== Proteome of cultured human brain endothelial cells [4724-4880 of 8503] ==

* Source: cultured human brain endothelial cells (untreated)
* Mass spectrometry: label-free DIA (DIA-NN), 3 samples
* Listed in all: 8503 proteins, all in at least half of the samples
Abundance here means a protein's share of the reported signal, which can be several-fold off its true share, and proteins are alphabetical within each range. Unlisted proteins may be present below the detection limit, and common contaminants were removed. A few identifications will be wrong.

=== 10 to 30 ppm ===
{"Gene": "ABCB6", "Accession": "Q9NP58", "Protein": "ATP-binding cassette sub-family B member 6"}
{"Gene": "ADGRG6", "Accession": "Q86SQ4", "Protein": "Adhesion G-protein coupled receptor G6"}
{"Gene": "AGAP3", "Accession": "Q96P47", "Protein": "Arf-GAP with GTPase, ANK repeat and PH domain-containing protein 3"}
{"Gene": "AHCTF1", "Accession": "Q8WYP5", "Protein": "Protein ELYS"}
{"Gene": "AKR1B10", "Accession": "O60218", "Protein": "Aldo-keto reductase family 1 member B10"}
{"Gene": "ALKBH4", "Accession": "Q9NXW9", "Protein": "Alpha-ketoglutarate-dependent dioxygenase alkB homolog 4"}
{"Gene": "ANKLE2", "Accession": "Q86XL3", "Protein": "Ankyrin repeat and LEM domain-containing protein 2"}
{"Gene": "AP4M1", "Accession": "O00189", "Protein": "AP-4 complex subunit mu-1"}
{"Gene": "APOL1", "Accession": "O14791", "Protein": "Apolipoprotein L1"}
{"Gene": "ARMCX1", "Accession": "Q9P291", "Protein": "Armadillo repeat-containing X-linked protein 1"}
{"Gene": "ASAP1", "Accession": "Q9ULH1", "Protein": "Arf-GAP with SH3 domain, ANK repeat and PH domain-containing protein 1"}
{"Gene": "ASRGL1", "Accession": "Q7L266", "Protein": "Isoaspartyl peptidase/L-asparaginase"}
{"Gene": "ATN1", "Accession": "P54259", "Protein": "Atrophin-1"}
{"Gene": "ATP11C", "Accession": "Q8NB49", "Protein": "Phospholipid-transporting ATPase IG"}
{"Gene": "ATRAID", "Accession": "Q6UW56", "Protein": "All-trans retinoic acid-induced differentiation factor"}
{"Gene": "ATRX", "Accession": "P46100", "Protein": "Transcriptional regulator ATRX"}
{"Gene": "B3GALT6", "Accession": "Q96L58", "Protein": "Beta-1,3-galactosyltransferase 6"}
{"Gene": "B3GLCT", "Accession": "Q6Y288", "Protein": "Beta-1,3-glucosyltransferase"}
{"Gene": "BCKDK", "Accession": "O14874", "Protein": "Branched-chain alpha-ketoacid dehydrogenase kinase"}
{"Gene": "C19orf47", "Accession": "Q8N9M1", "Protein": "Uncharacterized protein C19orf47"}
{"Gene": "CBX2", "Accession": "Q14781", "Protein": "Chromobox protein homolog 2"}
{"Gene": "CCDC88A", "Accession": "Q3V6T2", "Protein": "Girdin"}
{"Gene": "CCDC92", "Accession": "Q53HC0", "Protein": "Coiled-coil domain-containing protein 92"}
{"Gene": "CHAC2", "Accession": "Q8WUX2", "Protein": "Glutathione-specific gamma-glutamylcyclotransferase 2"}
{"Gene": "CHUK", "Accession": "O15111", "Protein": "Inhibitor of nuclear factor kappa-B kinase subunit alpha"}
{"Gene": "CIP2A", "Accession": "Q8TCG1", "Protein": "Protein CIP2A"}
{"Gene": "CKS2", "Accession": "P33552", "Protein": "Cyclin-dependent kinases regulatory subunit 2"}
{"Gene": "CMIP", "Accession": "Q8IY22", "Protein": "C-Maf-inducing protein"}
{"Gene": "COG3", "Accession": "Q96JB2", "Protein": "Conserved oligomeric Golgi complex subunit 3"}
{"Gene": "COG8", "Accession": "Q96MW5", "Protein": "Conserved oligomeric Golgi complex subunit 8"}
{"Gene": "CTU1", "Accession": "Q7Z7A3", "Protein": "Cytoplasmic tRNA 2-thiolation protein 1"}
{"Gene": "CWC22", "Accession": "Q9HCG8", "Protein": "Pre-mRNA-splicing factor CWC22 homolog"}
{"Gene": "DDX10", "Accession": "Q13206", "Protein": "Probable ATP-dependent RNA helicase DDX10"}
{"Gene": "DDX49", "Accession": "Q9Y6V7", "Protein": "Probable ATP-dependent RNA helicase DDX49"}
{"Gene": "DIAPH3", "Accession": "Q9NSV4", "Protein": "Protein diaphanous homolog 3"}
{"Gene": "DNAAF10", "Accession": "Q96MX6", "Protein": "Dynein axonemal assembly factor 10"}
{"Gene": "DTNBP1", "Accession": "Q96EV8", "Protein": "Dysbindin"}
{"Gene": "EHMT2", "Accession": "Q96KQ7", "Protein": "Histone-lysine N-methyltransferase EHMT2"}
{"Gene": "ELF2", "Accession": "Q15723", "Protein": "ETS-related transcription factor Elf-2"}
{"Gene": "ELL", "Accession": "P55199", "Protein": "RNA polymerase II elongation factor ELL"}
{"Gene": "EPM2AIP1", "Accession": "Q7L775", "Protein": "EPM2A-interacting protein 1"}
{"Gene": "EXD2", "Accession": "Q9NVH0", "Protein": "Exonuclease 3'-5' domain-containing protein 2"}
{"Gene": "FCHO2", "Accession": "Q0JRZ9", "Protein": "F-BAR domain only protein 2"}
{"Gene": "FECH", "Accession": "P22830", "Protein": "Ferrochelatase, mitochondrial"}
{"Gene": "FGD4", "Accession": "Q96M96", "Protein": "FYVE, RhoGEF and PH domain-containing protein 4"}
{"Gene": "FIBP", "Accession": "O43427", "Protein": "Acidic fibroblast growth factor intracellular-binding protein"}
{"Gene": "FNBP4", "Accession": "Q8N3X1", "Protein": "Formin-binding protein 4"}
{"Gene": "GALNT6", "Accession": "Q8NCL4", "Protein": "Polypeptide N-acetylgalactosaminyltransferase 6"}
{"Gene": "GALT", "Accession": "P07902", "Protein": "Galactose-1-phosphate uridylyltransferase"}
{"Gene": "GDE1", "Accession": "Q9NZC3", "Protein": "Glycerophosphodiester phosphodiesterase 1"}
{"Gene": "GK", "Accession": "P32189", "Protein": "Glycerol kinase"}
{"Gene": "GOLGA7", "Accession": "Q7Z5G4", "Protein": "Golgin subfamily A member 7"}
{"Gene": "GTF2H2/GTF2H2C", "Accession": "Q13888", "Protein": "General transcription factor IIH subunit 2"}
{"Gene": "GTF2H3", "Accession": "Q13889", "Protein": "General transcription factor IIH subunit 3"}
{"Gene": "HSF1", "Accession": "Q00613", "Protein": "Heat shock factor protein 1"}
{"Gene": "IFRD2", "Accession": "Q12894", "Protein": "Interferon-related developmental regulator 2"}
{"Gene": "INTS14", "Accession": "Q96SY0", "Protein": "Integrator complex subunit 14"}
{"Gene": "INTS8", "Accession": "Q75QN2", "Protein": "Integrator complex subunit 8"}
{"Gene": "ISCU", "Accession": "Q9H1K1", "Protein": "Iron-sulfur cluster assembly enzyme ISCU"}
{"Gene": "ISG20", "Accession": "Q96AZ6", "Protein": "Interferon-stimulated gene 20 kDa protein"}
{"Gene": "KATNAL1", "Accession": "Q9BW62", "Protein": "Katanin p60 ATPase-containing subunit A-like 1"}
{"Gene": "KLHL18", "Accession": "O94889", "Protein": "Kelch-like protein 18"}
{"Gene": "KRI1", "Accession": "Q8N9T8", "Protein": "Protein KRI1 homolog"}
{"Gene": "LIX1L", "Accession": "Q8IVB5", "Protein": "LIX1-like protein"}
{"Gene": "LLGL1", "Accession": "Q15334", "Protein": "Lethal(2) giant larvae protein homolog 1"}
{"Gene": "LONP2", "Accession": "Q86WA8", "Protein": "Lon protease homolog 2, peroxisomal"}
{"Gene": "LYRM4", "Accession": "Q9HD34", "Protein": "LYR motif-containing protein 4"}
{"Gene": "LYSMD2", "Accession": "Q8IV50", "Protein": "LysM and putative peptidoglycan-binding domain-containing protein 2"}
{"Gene": "MACO1", "Accession": "Q8N5G2", "Protein": "Macoilin"}
{"Gene": "MAN1A2", "Accession": "O60476", "Protein": "Mannosyl-oligosaccharide 1,2-alpha-mannosidase IB"}
{"Gene": "MAP3K11", "Accession": "Q16584", "Protein": "Mitogen-activated protein kinase kinase kinase 11"}
{"Gene": "MECP2", "Accession": "P51608", "Protein": "Methyl-CpG-binding protein 2"}
{"Gene": "MED23", "Accession": "Q9ULK4", "Protein": "Mediator of RNA polymerase II transcription subunit 23"}
{"Gene": "METAP2", "Accession": "P50579", "Protein": "Methionine aminopeptidase 2"}
{"Gene": "MIER1", "Accession": "Q8N108", "Protein": "Mesoderm induction early response protein 1"}
{"Gene": "MLLT1", "Accession": "Q03111", "Protein": "Protein ENL"}
{"Gene": "MMAB", "Accession": "Q96EY8", "Protein": "Corrinoid adenosyltransferase MMAB"}
{"Gene": "MOCS3", "Accession": "O95396", "Protein": "Adenylyltransferase and sulfurtransferase MOCS3"}
{"Gene": "MPZL2", "Accession": "O60487", "Protein": "Myelin protein zero-like protein 2"}
{"Gene": "MRFAP1", "Accession": "Q9Y605", "Protein": "MORF4 family-associated protein 1"}
{"Gene": "MRPL10", "Accession": "Q7Z7H8", "Protein": "Large ribosomal subunit protein uL10m"}
{"Gene": "MTG1", "Accession": "Q9BT17", "Protein": "Mitochondrial ribosome-associated GTPase 1"}
{"Gene": "MTIF2", "Accession": "P46199", "Protein": "Translation initiation factor IF-2, mitochondrial"}
{"Gene": "MTPAP", "Accession": "Q9NVV4", "Protein": "Poly(A) RNA polymerase, mitochondrial"}
{"Gene": "MTSS1", "Accession": "O43312", "Protein": "Protein MTSS 1"}
{"Gene": "NEU1", "Accession": "Q99519", "Protein": "Sialidase-1"}
{"Gene": "NFATC1", "Accession": "O95644", "Protein": "Nuclear factor of activated T-cells, cytoplasmic 1"}
{"Gene": "NFATC2IP", "Accession": "Q8NCF5", "Protein": "NFATC2-interacting protein"}
{"Gene": "NISCH", "Accession": "Q9Y2I1", "Protein": "Nischarin"}
{"Gene": "NKIRAS2", "Accession": "Q9NYR9", "Protein": "NF-kappa-B inhibitor-interacting Ras-like protein 2"}
{"Gene": "NRBF2", "Accession": "Q96F24", "Protein": "Nuclear receptor-binding factor 2"}
{"Gene": "NT5C3A", "Accession": "Q9H0P0", "Protein": "Cytosolic 5'-nucleotidase 3A"}
{"Gene": "NUS1", "Accession": "Q96E22", "Protein": "Dehydrodolichyl diphosphate synthase complex subunit NUS1"}
{"Gene": "OTUD4", "Accession": "Q01804", "Protein": "OTU domain-containing protein 4"}
{"Gene": "PHLDA2", "Accession": "Q53GA4", "Protein": "Pleckstrin homology-like domain family A member 2"}
{"Gene": "PHLDB2", "Accession": "Q86SQ0", "Protein": "Pleckstrin homology-like domain family B member 2"}
{"Gene": "PKHD1L1", "Accession": "Q86WI1", "Protein": "Fibrocystin-L"}
{"Gene": "PLEKHM1", "Accession": "Q9Y4G2", "Protein": "Pleckstrin homology domain-containing family M member 1"}
{"Gene": "PLSCR1", "Accession": "O15162", "Protein": "Phospholipid scramblase 1"}
{"Gene": "PLVAP", "Accession": "Q9BX97", "Protein": "Plasmalemma vesicle-associated protein"}
{"Gene": "PPCDC", "Accession": "Q96CD2", "Protein": "Phosphopantothenoylcysteine decarboxylase"}
{"Gene": "PPP2R2D", "Accession": "Q66LE6", "Protein": "Serine/threonine-protein phosphatase 2A 55 kDa regulatory subunit B delta isoform"}
{"Gene": "PRCC", "Accession": "Q92733", "Protein": "Proline-rich protein PRCC"}
{"Gene": "PXK", "Accession": "Q7Z7A4", "Protein": "PX domain-containing protein kinase-like protein"}
{"Gene": "RAB4B", "Accession": "P61018", "Protein": "Ras-related protein Rab-4B"}
{"Gene": "RABGAP1L", "Accession": "Q5R372", "Protein": "Rab GTPase-activating protein 1-like"}
{"Gene": "RABGEF1", "Accession": "Q9UJ41", "Protein": "Rab5 GDP/GTP exchange factor"}
{"Gene": "RAF1", "Accession": "P04049", "Protein": "RAF proto-oncogene serine/threonine-protein kinase"}
{"Gene": "RAI1", "Accession": "Q7Z5J4", "Protein": "Retinoic acid-induced protein 1"}
{"Gene": "RELCH", "Accession": "Q9P260", "Protein": "RAB11-binding protein RELCH"}
{"Gene": "RGS10", "Accession": "O43665", "Protein": "Regulator of G-protein signaling 10"}
{"Gene": "RGS19", "Accession": "P49795", "Protein": "Regulator of G-protein signaling 19"}
{"Gene": "ROBO4", "Accession": "Q8WZ75", "Protein": "Roundabout homolog 4"}
{"Gene": "RPP14", "Accession": "O95059", "Protein": "Ribonuclease P protein subunit p14"}
{"Gene": "SCD", "Accession": "O00767", "Protein": "Stearoyl-CoA desaturase"}
{"Gene": "SCFD2", "Accession": "Q8WU76", "Protein": "Sec1 family domain-containing protein 2"}
{"Gene": "SEC11C", "Accession": "Q9BY50", "Protein": "Signal peptidase complex catalytic subunit SEC11C"}
{"Gene": "SEPHS2", "Accession": "Q99611", "Protein": "Selenide, water dikinase 2"}
{"Gene": "SESTD1", "Accession": "Q86VW0", "Protein": "SEC14 domain and spectrin repeat-containing protein 1"}
{"Gene": "SGPL1", "Accession": "O95470", "Protein": "Sphingosine-1-phosphate lyase 1"}
{"Gene": "SIRT5", "Accession": "Q9NXA8", "Protein": "NAD-dependent protein deacylase sirtuin-5, mitochondrial"}
{"Gene": "SLC15A4", "Accession": "Q8N697", "Protein": "Solute carrier family 15 member 4"}
{"Gene": "SLC25A29", "Accession": "Q8N8R3", "Protein": "Mitochondrial basic amino acids transporter"}
{"Gene": "SLC4A2", "Accession": "P04920", "Protein": "Anion exchange protein 2"}
{"Gene": "SMAP2", "Accession": "Q8WU79", "Protein": "Stromal membrane-associated protein 2"}
{"Gene": "SPG7", "Accession": "Q9UQ90", "Protein": "Mitochondrial inner membrane m-AAA protease component paraplegin"}
{"Gene": "SRBD1", "Accession": "Q8N5C6", "Protein": "S1 RNA-binding domain-containing protein 1"}
{"Gene": "SRCAP", "Accession": "Q6ZRS2", "Protein": "Helicase SRCAP"}
{"Gene": "SSNA1", "Accession": "O43805", "Protein": "Microtubule nucleation factor SSNA1"}
{"Gene": "STEEP1", "Accession": "Q9H5V9", "Protein": "STING ER exit protein"}
{"Gene": "STK4", "Accession": "Q13043", "Protein": "Serine/threonine-protein kinase 4"}
{"Gene": "STX10", "Accession": "O60499", "Protein": "Syntaxin-10"}
{"Gene": "TBC1D23", "Accession": "Q9NUY8", "Protein": "TBC1 domain family member 23"}
{"Gene": "TCN2", "Accession": "P20062", "Protein": "Transcobalamin-2"}
{"Gene": "TENM3", "Accession": "Q9P273", "Protein": "Teneurin-3"}
{"Gene": "TERF2IP", "Accession": "Q9NYB0", "Protein": "Telomeric repeat-binding factor 2-interacting protein 1"}
{"Gene": "TFB2M", "Accession": "Q9H5Q4", "Protein": "Dimethyladenosine transferase 2, mitochondrial"}
{"Gene": "TGFBRAP1", "Accession": "Q8WUH2", "Protein": "Transforming growth factor-beta receptor-associated protein 1"}
{"Gene": "TMEM160", "Accession": "Q9NX00", "Protein": "Transmembrane protein 160"}
{"Gene": "TMEM181", "Accession": "Q9P2C4", "Protein": "Transmembrane protein 181"}
{"Gene": "TMEM230", "Accession": "Q96A57", "Protein": "Transmembrane protein 230"}
{"Gene": "TMEM245", "Accession": "Q9H330", "Protein": "Transmembrane protein 245"}
{"Gene": "TPK1", "Accession": "Q9H3S4", "Protein": "Thiamine pyrophosphokinase 1"}
{"Gene": "TRABD", "Accession": "Q9H4I3", "Protein": "TraB domain-containing protein"}
{"Gene": "TRIM5", "Accession": "Q9C035", "Protein": "Tripartite motif-containing protein 5"}
{"Gene": "TRMT1L", "Accession": "Q7Z2T5", "Protein": "tRNA (guanine(27)-N(2))-dimethyltransferase"}
{"Gene": "TUBB8", "Accession": "Q3ZCM7", "Protein": "Tubulin beta-8 chain"}
{"Gene": "UBE2J1", "Accession": "Q9Y385", "Protein": "Ubiquitin-conjugating enzyme E2 J1"}
{"Gene": "UBR1", "Accession": "Q8IWV7", "Protein": "E3 ubiquitin-protein ligase UBR1"}
{"Gene": "UFSP2", "Accession": "Q9NUQ7", "Protein": "Ufm1-specific protease 2"}
{"Gene": "URB2", "Accession": "Q14146", "Protein": "Unhealthy ribosome biogenesis protein 2 homolog"}
{"Gene": "USP13", "Accession": "Q92995", "Protein": "Ubiquitin carboxyl-terminal hydrolase 13"}
{"Gene": "VPS37B", "Accession": "Q9H9H4", "Protein": "Vacuolar protein sorting-associated protein 37B"}
{"Gene": "VRK2", "Accession": "Q86Y07", "Protein": "Serine/threonine-protein kinase VRK2"}
{"Gene": "WTAP", "Accession": "Q15007", "Protein": "Pre-mRNA-splicing regulator WTAP"}
{"Gene": "XPO6", "Accession": "Q96QU8", "Protein": "Exportin-6"}
{"Gene": "ZFP91", "Accession": "Q96JP5", "Protein": "E3 ubiquitin-protein ligase ZFP91"}